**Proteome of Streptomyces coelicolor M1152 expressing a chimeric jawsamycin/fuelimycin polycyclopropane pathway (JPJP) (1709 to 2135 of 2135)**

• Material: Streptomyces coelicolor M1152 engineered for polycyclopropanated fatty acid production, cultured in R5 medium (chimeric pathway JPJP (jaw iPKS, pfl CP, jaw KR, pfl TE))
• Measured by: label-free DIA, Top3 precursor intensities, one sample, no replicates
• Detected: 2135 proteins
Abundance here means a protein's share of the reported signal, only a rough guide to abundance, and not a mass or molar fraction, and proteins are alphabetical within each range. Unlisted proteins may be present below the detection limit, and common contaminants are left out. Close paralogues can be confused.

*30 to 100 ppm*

| gene | name |
| --- | --- |
| agaS | Putative tagatose-6-phosphate ketose/aldose isomerase |
| coaE | Dephospho-CoA kinase |
| cobQ | Cobyric acid synthase |
| def4 | Peptide deformylase 4 |
| eno2 | Enolase 2 |
| gvpA1 | Probable gas vesicle structural protein 1 |
| hisE | Phosphoribosyl-ATP pyrophosphatase |
| hisF | Imidazole glycerol phosphate synthase subunit HisF |
| hrcA | Heat-inducible transcription repressor HrcA |
| ispH | 4-hydroxy-3-methylbut-2-enyl diphosphate reductase |
| kynU | Kynureninase |
| nadK2 | NAD kinase 2 |
| nuoD1 | NADH-quinone oxidoreductase subunit D 1 |
| panB | 3-methyl-2-oxobutanoate hydroxymethyltransferase |
| pepE | Peptidase E |
| pfkA1 | Pyrophosphate--fructose 6-phosphate 1-phosphotransferase |
| pkaB | Serine/threonine-protein kinase PkaB |
| rpmG2 | 50S ribosomal protein L33 2 |
| SCO0496 | Putative iron-siderophore permease transmembrane protein |
| SCO0588 | Putative sensor kinase |
| SCO0684 | Uncharacterized protein |
| SCO0888 | Putative secreted protein |
| SCO0958 | Diacylglycerol O-acyltransferase |
| SCO0987 | Putative integral membrane protein |
| SCO1159 | Uncharacterized protein |
| SCO1390 | Putative PTS system sugar phosphotransferase component IIA |
| SCO1414 | Putative ankyrin-like protein |
| SCO1428 | Acyl-CoA dehydrogenase |
| SCO1527 | Putative membrane transferase |
| SCO1566 | Putative acyltransferase |
| SCO1716 | Putative gntR-family transcriptional regulator |
| SCO1840 | Putative ABC transporter ATP binding protein |
| SCO1993 | Uncharacterized protein |
| SCO2250 | Uncharacterized protein |
| SCO2273 | FecCD-family membrane transport protein |
| SCO2280 | Putative TetR-family transcriptional regulator |
| SCO2321 | Putative secreted protein |
| SCO2397 | Putative oxidoreductase |
| SCO2404 | Putative sugar-binding receptor |
| SCO2525 | Uncharacterized protein |
| SCO2546 | Adenine deaminase |
| SCO2553 | Putative oxidoreductase |
| SCO2560 | Uncharacterized protein |
| SCO2570 | Putative secreted protein |
| SCO2767 | Putative ATP/GTP-binding protein |
| SCO2783 | Putative monooxygenase |
| SCO2784 | Putative aceytltranferase |
| SCO2830 | Probable amino acid ABC transporter protein, integral membrane component |
| SCO2837 | Putative secreted protein |
| SCO2882 | Putative conserved ATP/GTP-binding protein |
| SCO2910 | Putative cysteine synthase |
| SCO2948 | UPF0301 protein SCO2948 |
| SCO2958 | Putative transcriptional regulator |
| SCO3000 | Putative phosphatase |
| SCO3269 | Putative GntR-family transcriptional regulator |
| SCO3289 | Putative large membrane protein |
| SCO3333 | Putative hydrolase |
| SCO3353 | Uncharacterized protein |
| SCO3385 | Putative L-allo-threonine aldolase |
| SCO3656 | Uncharacterized protein |
| SCO3721 | Carbonic anhydrase |
| SCO3779 | Putative nucleoside hydrolase |
| SCO3828 | Putative molybdopterin-guanine dinucleotide biosynthesis protein |
| SCO3914 | Putative transcriptional regulator |
| SCO4069 | Putative integral membrane protein |
| SCO4092 | ATP-dependent helicase |
| SCO4127 | Putative ATP/GTP-binding protein |
| SCO4136 | Uncharacterized protein |
| SCO4181 | Uncharacterized protein |
| SCO4205 | Uncharacterized protein |
| SCO4284 | N-acetylglucosamine-6-phosphate deacetylase |
| SCO4346 | Uncharacterized protein |
| SCO4390 | Uncharacterized protein |
| SCO4515 | Putative membrane protein |
| SCO4644 | Putative adenosine/adenine deaminase |
| SCO4818 | Uncharacterized protein |
| SCO4872 | Uncharacterized protein |
| SCO4874 | Putative integral membrane protein |
| SCO4952 | Putative tetR-family transcriptional regulator |
| SCO4972 | Putative dehydrogenase |
| SCO5011 | Putative integral membrane protein |
| SCO5035 | Putative ABC transporter ATP-binding protein |
| SCO5179 | Peptidase |
| SCO5248 | Uncharacterized protein |
| SCO5258 | ATP-binding protein |
| SCO5289 | Histidine kinase |
| SCO5362 | Uncharacterized protein |
| SCO5460 | Putative AbaA-like regulatory protein |
| SCO5486 | Putative pyridoxal-phosphate-dependent aminotransferase |
| SCO5561 | Uncharacterized protein |
| SCO5693 | Putative acyl CoA dehydrogenase |
| SCO5741 | Putative membrane protein |
| SCO5842 | Uncharacterized protein |
| SCO5905 | Putative membrane protein SCO5905 |
| SCO5941 | Aminotransferase |
| SCO5972 | Uncharacterized protein |
| SCO6166 | Uncharacterized protein |
| SCO6225 | Putative secreted protein |
| SCO6293 | Uncharacterized protein |
| SCO6432 | Putative peptide synthase |
| SCO6433 | Uncharacterized protein |
| SCO6437 | Uncharacterized protein |
| SCO6453 | Putative transport permease protein |
| SCO6571 | Putative DNA-binding protein |
| SCO6675 | Putative DNA-binding protein |
| SCO6749 | Uncharacterized protein |
| SCO6778 | Putative transcriptional regulator |
| SCO6821 | Putative transferase |
| SCO6975 | Putative acetolactate synthase |
| SCO7112 | Putative ECF-family RNA polymerase sigma factor |
| SCO7168 | Putative gntR-family transcriptional regulator |
| SCO7241 | Putative oxidoreductase |
| SCO7277 | Putative regulator protein |
| SCO7321 | Uncharacterized protein |
| SCO7362 | Oxidoreductase |
| SCO7463 | Putative sensor histidine kinase |
| SCO7537 | Aminotransferase |
| SCO7652 | Putative acetyltransferase |
| SCO7796 | Uncharacterized protein |
| tam | Trans-aconitate 2-methyltransferase |
| uppS2 | Isoprenyl transferase 2 |

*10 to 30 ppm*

| gene name | protein name |
| --- | --- |
| argF | Ornithine carbamoyltransferase |
| argR | Arginine repressor |
| atpI | ATP synthase protein I |
| cimA | (R)-citramalate synthase |
| coaX | Type III pantothenate kinase |
| cutS | Sensor protein CutS |
| dnaE | DNA polymerase III subunit alpha |
| fusB | Elongation factor G 2 |
| glgB1 | 1,4-alpha-glucan branching enzyme GlgB 1 |
| hisH | Imidazole glycerol phosphate synthase subunit HisH |
| lexA | LexA repressor |
| metN | Methionine import ATP-binding protein MetN |
| mnmA | tRNA-specific 2-thiouridylase MnmA |
| mshB | 1D-myo-inositol 2-acetamido-2-deoxy-alpha-D-glucopyranoside deacetylase |
| murQ | N-acetylmuramic acid 6-phosphate etherase |
| nucS | Endonuclease NucS |
| panC | Pantothenate synthetase |
| pdxT | Pyridoxal 5'-phosphate synthase subunit PdxT |
| pyrC | Dihydroorotase |
| rbsA2 | Ribose import ATP-binding protein RbsA 2 |
| recF | DNA replication and repair protein RecF |
| recR | Recombination protein RecR |
| sapA | Spore-associated protein A |
| SCO0131 | Putative secreted protein |
| SCO0199 | Putative alcohol dehydrogenase |
| SCO0229 | Putative oxidoreductase (Putative secreted protein) |
| SCO0247 | Uncharacterized protein |
| SCO0256 | Putative short chain oxidoreductase |
| SCO0276 | Putative oxidoreductase |
| SCO0310 | Putative tetR-family transcriptional regulator |
| SCO0324 | Putative secreted protein |
| SCO0332 | Putative transcriptional regulator |
| SCO0384 | Putative membrane protein |
| SCO0385 | Putative membrane protein |
| SCO0391 | Putative transferase |
| SCO0399 | Putative membrane protein |
| SCO0465 | Non-heme chloroperoxidase (Chloride peroxidase) |
| SCO0477 | Uncharacterized protein |
| SCO0617 | Probable phosphoketolase |
| SCO0821 | Putative threonine dehydratase |
| SCO0860 | Probable cation-transporting ATPase |
| SCO0906 | Uncharacterized protein |
| SCO0937 | Uncharacterized protein |
| SCO0948 | Putative alpha-mannosidase |
| SCO0954 | Putative acetyltransferase |
| SCO1025 | Putative integral membrane protein |
| SCO1080 | Uncharacterized protein |
| SCO1090 | Putative phosphodiesterase |
| SCO1098 | Putative MarR-family regulatory protein |
| SCO1103 | Putative hydrolase |
| SCO1147 | Putative ABC transporter transmembrane subunit |
| SCO1168 | Uncharacterized protein |
| SCO1224 | Putative sugar-phosphate isomerase |
| SCO1294 | Putative cystathionine gamma-synthase |
| SCO1317 | Uncharacterized protein |
| SCO1349 | Uncharacterized protein |
| SCO1395 | MutT-like protein |
| SCO1402 | Putative large secreted protein |
| SCO1405 | Putative heat shock protein (Hsp90-family) |
| SCO1455 | Putative hydrolase |
| SCO1469 | Uncharacterized protein |
| SCO1507 | Putative integral membrane protein |
| SCO1597 | Putative rRNA methylase |
| SCO1701 | Putative acyl-CoA dehydrogenase |
| SCO1714 | Putative secreted protein |
| SCO1726 | Putative ATPase |
| SCO1777 | Uncharacterized protein |
| SCO1790 | Uncharacterized protein |
| SCO1797 | Putative integral membrane protein |
| SCO1851 | Cob(I)alamin adenosyltransferase (EC 2.5.1.17) |
| SCO1856 | Putative precorrin-6Y C5,15-methyltransferase |
| SCO1873 | Putative acetyltransferase |
| SCO1901 | Putative zinc-binding dehydrogenase |
| SCO1905 | Uncharacterized protein |
| SCO1951 | Putative gluconeogenesis factor |
| SCO2049 | Uncharacterized protein SCO2049 |
| SCO2075 | Putative DNA-binding protein |
| SCO2095 | Putative membrane protein |
| SCO2101 | Putative carotenoid dehydrogenase (Putative secreted protein) |
| SCO2131 | Putative long chain fatty acid CoA ligase |
| SCO2169 | Putative integral membrane protein |
| SCO2214 | Putative reductase |
| SCO2279 | Uncharacterized protein |
| SCO2385 | Uncharacterized protein |
| SCO2401 | Putative dehydratase |
| SCO2470 | Deoxyguanosinetriphosphate triphosphohydrolase-like protein |
| SCO2569 | DegV domain-containing protein SCO2569 |
| SCO2602 | Uncharacterized protein |
| SCO2649 | 4-alpha-glucanotransferase |
| SCO2665 | Uncharacterized protein |
| SCO2737 | Putative deoxyribonuclease |
| SCO2752 | Putative oxidoreductase |
| SCO2753 | Putative LacI-family transcriptional regulator |
| SCO2758 | Beta-N-acetylhexosaminidase |
| SCO2761 | Putative secreted tripeptidyl aminopeptidase |
| SCO2848 | UPF0303 protein SCO2848 |
| SCO2893 | Uncharacterized protein |
| SCO2907 | Putative PTS transmembrane component |
| SCO2908 | Uncharacterized protein |
| SCO2934 | Putative secreted protein |
| SCO2962 | Putative bi-functional transferase/deacetylase |
| SCO3006 | Putative acetyltransferase |
| SCO3053 | Putative secreted esterase |
| SCO3062 | Histidine kinase |
| SCO3078 | Putative secreted protein |
| SCO3089 | Putative ABC transporter ATP-binding protein |
| SCO3094 | Uncharacterized protein |
| SCO3111 | Putative ABC transport system ATP-binding protein |
| SCO3173 | Putative merR-family transcriptional regulator |
| SCO3174 | Putative exodeoxyribonuclease (EC 3.1.11.2) (Putative secreted protein) |
| SCO3187 | Uncharacterized protein |
| SCO3193 | Uncharacterized protein |
| SCO3291 | Putative regulatory protein |
| SCO3316 | Putative dehydrogenase |
| SCO3325 | Uncharacterized protein |
| SCO3343 | Uncharacterized protein |
| SCO3346 | Putative transcriptional regulator |
| SCO3366 | Putative exporter |
| SCO3423 | Putative regulator |
| SCO3484 | Putative secreted sugar-binding protein |
| SCO3546 | Putative small secreted protein |
| SCO3559 | Putative oxidoreductase |
| SCO3566 | Putative hydrolase |
| SCO3606 | Putative regulator |
| SCO3761 | Uncharacterized protein |
| SCO3886 | Putative partitioning or sporulation protein |
| SCO3894 | Putative transmembrane protein |
| SCO3895 | Putative membrane protein |
| SCO3939 | Uncharacterized protein |
| SCO3940 | Putative transmembrane protein |
| SCO3945 | Putative cytochrome oxidase subunit I |
| SCO3998 | Uncharacterized protein |
| SCO4070 | Uncharacterized protein |
| SCO4084 | Uncharacterized protein |
| SCO4088 | Uncharacterized protein |
| SCO4119 | Putative NADH dehydrogenase |
| SCO4129 | Putative integral membrane protein |
| SCO4133 | Putative integral membrane protein |
| SCO4185 | Uncharacterized protein |
| SCO4412 | Putative regulatory protein |
| SCO4417 | Putative acetyltransferase |
| SCO4421 | Putative tetR-family transcriptional regulatory protein |
| SCO4489 | Putative membrane protein |
| SCO4508 | Putative cell division-related protein |
| SCO4516 | Uncharacterized protein |
| SCO4585 | Putative ABC transporter ATP-binding protein |
| SCO4651 | Putative lipoprotein SCO4651 |
| SCO4657 | Putative integral membrane protein |
| SCO4754 | Putative transcriptional regulator |
| SCO4789 | Putative integral membrane protein |
| SCO4805 | Uncharacterized protein |
| SCO4826 | Putative membrane protein |
| SCO4835 | Alkyl hydroperoxide reductase AhpD |
| SCO5004 | Uncharacterized protein |
| SCO5026 | Uncharacterized protein |
| SCO5069 | Putative oxidoreductase |
| SCO5112 | BldKA, putative ABC transport system integral membrane protein |
| SCO5202 | Putative secreted protein |
| SCO5206 | Hydrogen peroxide sensitive repressor |
| SCO5226 | Ribonucleoside-diphosphate reductase |
| SCO5265 | Uncharacterized protein |
| SCO5271 | Uncharacterized protein |
| SCO5409 | Putative membrane protein |
| SCO5430 | Putative extracellular solute-binding lipoprotein |
| SCO5450 | Putative ABC transporter |
| SCO5458 | Putative lipoprotein |
| SCO5475 | Uncharacterized protein |
| SCO5506 | Putative regulatory protein |
| SCO5533 | Uncharacterized protein |
| SCO5539 | Uncharacterized protein |
| SCO5545 | Uncharacterized protein |
| SCO5549 | Putative hydrolase |
| SCO5550 | Putative transcriptional regulator |
| SCO5567 | Putative DNA methylase |
| SCO5569 | Uncharacterized protein |
| SCO5584 | Nitrogen regulatory protein P-II |
| SCO5590 | Uncharacterized protein |
| SCO5613 | Uncharacterized protein |
| SCO5649 | Uncharacterized protein |
| SCO5665 | Uncharacterized protein |
| SCO5725 | Uncharacterized protein |
| SCO5735 | Putative integral membrane protein |
| SCO5853 | Uncharacterized protein |
| SCO5955 | Putative membrane protein |
| SCO6019 | Uncharacterized protein |
| SCO6069 | Putative large secreted protein |
| SCO6096 | Putative lipoprotein |
| SCO6108 | Esterase |
| SCO6124 | Uncharacterized protein |
| SCO6129 | Putative DNA-binding protein |
| SCO6145 | Uncharacterized protein |
| SCO6197 | Putative secreted protein |
| SCO6207 | Uncharacterized protein |
| SCO6411 | Putative hydrolase |
| SCO6465 | Uncharacterized protein |
| SCO6471 | Putative citratelyase |
| SCO6512 | ABC transporter ATP-binding protein |
| SCO6550 | Putative oxidoreductase |
| SCO6567 | ABC transporter ATP binding protein |
| SCO6629 | Uncharacterized protein |
| SCO6632 | Uncharacterized protein |
| SCO6736 | Putative metallopeptidase |
| SCO6739 | Putative BCCT family transporter |
| SCO6747 | Uncharacterized protein |
| SCO6754 | Putative glycerol dehydrogenase |
| SCO6757 | Transport permease protein |
| SCO6758 | Putative ABC transporter ATP-binding component |
| SCO6766 | Uncharacterized protein |
| SCO6770 | Putative DNA-binding protein |
| SCO6796 | Uncharacterized protein |
| SCO6808 | Putative ArsR-family transcriptional regulator |
| SCO6824 | Putative phosphonopyruvate decarboxylase |
| SCO6827 | Polyketide synthase |
| SCO6971 | Putative methylase |
| SCO6981 | Probable ABC transport protein, ATP-binding component |
| SCO7022 | Uncharacterized protein |
| SCO7071 | Uncharacterized protein |
| SCO7081 | Putative phospholipase |
| SCO7239 | Uncharacterized protein |
| SCO7244 | Probable long-chain-fatty-acid-CoA ligase |
| SCO7252 | Putative regulatory protein |
| SCO7320 | Uncharacterized protein |
| SCO7360 | Uncharacterized protein |
| SCO7398 | Putative membrane transport protein |
| SCO7460 | Putative lipoprotein |
| SCO7464 | Uncharacterized protein |
| SCO7536 | Putative integral membrane protein |
| SCO7629 | Probable starvation sensing protein |
| SCO7647 | Putative calcium binding protein |
| SCO7699 | Putative nucleotide-binding protein |
| SCO7753 | Uncharacterized protein |
| SCO7766 | Uncharacterized protein |
| secF | Protein translocase subunit SecF |
| uppS1 | Isoprenyl transferase 1 |
| uvrC | UvrABC system protein C |
| ybeY | Endoribonuclease YbeY |

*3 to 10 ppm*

| symbol | name |
| --- | --- |
| f58a |  |
| hemC2 | Porphobilinogen deaminase 2 |
| SCO0061 | Uncharacterized protein |
| SCO0141 | Putative calcium-binding protein |
| SCO0249 | Putative monooxygenase |
| SCO0279 | Putative glycosyl hydrolase |
| SCO0441 | UPF0271 protein SCO0441 |
| SCO0568 | Putative polyprenyl synthetase |
| SCO0746 | Putative serine/threonine protein kinase (Putative secreted protein) |
| SCO0995 | Putative methyltransferase |
| SCO1086 | Uncharacterized protein |
| SCO1319 | Putative membrane protein |
| SCO1407 | Uncharacterized protein |
| SCO1472 | Conserved hypothetical Sun-family protein SCL6.29c |
| SCO1621 | Glycine betaine transport ATP-binding protein |
| SCO1832 | Putative membrane protein |
| SCO1868 | Uncharacterized protein |
| SCO1908 | Putative large secreted protein |
| SCO2022 | Uncharacterized protein |
| SCO2025 | Putative glutamate synthase small subunit |
| SCO2093 | Uncharacterized protein |
| SCO2259 | Putative multi-domain regulatory protein |
| SCO2324 | Putative ABC transporter ATP-binding protein SCO2324 |
| SCO2384 | Uncharacterized protein |
| SCO2676 | Uncharacterized protein |
| SCO2941 | Uncharacterized protein |
| SCO2947 | Uncharacterized protein |
| SCO3027 | Uncharacterized protein |
| SCO3372 | Putative large ATP-binding protein |
| SCO3574 | Putative epoxide hydrolase |
| SCO3667 | Putative secreted solute-binding protein |
| SCO3820 | Putative serine/threonine protein kinase |
| SCO3825 | Transport permease protein |
| SCO3865 | Uncharacterized protein |
| SCO3893 | Uncharacterized protein |
| SCO3958 | ABC transporter ATP-binding protein |
| SCO4058 | Uncharacterized protein |
| SCO4075 | ABC transport protein, ATP-binding subunit |
| SCO4108 | Probable peptidase |
| SCO4527 | Putative integral membrane protein |
| SCO4658 | Putative glucosyltransferase |
| SCO4765 | Uncharacterized protein |
| SCO4905 | Putative lipoprotein |
| SCO4968 | Putative membrane protein |
| SCO5010 | Putative integral membrane protein |
| SCO5223 | Epi-isozizaene 5-monooxygenase/(E)-beta-farnesene synthase |
| SCO5229 | Putative permease |
| SCO5442 | Putative trehalose synthase |
| SCO5466 | Putative hydrolase |
| SCO5500 | Putative membrane protein |
| SCO5538 | Uncharacterized protein |
| SCO5734 | Putative ATP/GTP binding protein (Putative membrane protein) |
| SCO5847 | Transcriptional regulator |
| SCO5864 | Uncharacterized protein |
| SCO6116 | Uncharacterized protein |
| SCO6407 | Putative gamma-glutamyltranspeptidase (Putative secreted protein) |
| SCO6444 | Putative gamma-glutamyl transferase |
| SCO6826 | Uncharacterized protein |
| SCO6995 | Putative protease |
| SCO7093 | Putative transcriptional regulator |
| SCO7197 | Putative amino acid transport integral membrane protein |
| SCO7322 | Putative anti-sigma factor |
| SCO7326 | Uncharacterized protein |
| SCO7517 | Putative integral membrane protein |
| trxC | Putative thioredoxin-2 |

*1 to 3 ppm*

| symbol | description |
| --- | --- |
| SCO0417 | Uncharacterized protein |
| SCO1893 | Putative lyase |
| SCO3302 | Putative integral membrane protein |
| SCO4143 | Putative mutT-like protein |
| tuf3 | Elongation factor Tu-3 |